## Chlorocebus sabaeus SLC38A10 (Solute carrier family 38 member 10)

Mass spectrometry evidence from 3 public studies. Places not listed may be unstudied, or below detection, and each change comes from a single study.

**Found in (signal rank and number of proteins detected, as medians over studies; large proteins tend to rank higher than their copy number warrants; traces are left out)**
- Vero E6 cells; rank 2800 of 5100 (2 studies, 2300 to 3300)
- Vero E6 cells (Chlorocebus sabaeus with Severe acute respiratory syndrome coronavirus 2); rank 3200 of 6100 (1 study)
- COS-7 cells; rank 4200 of 7900 (1 study)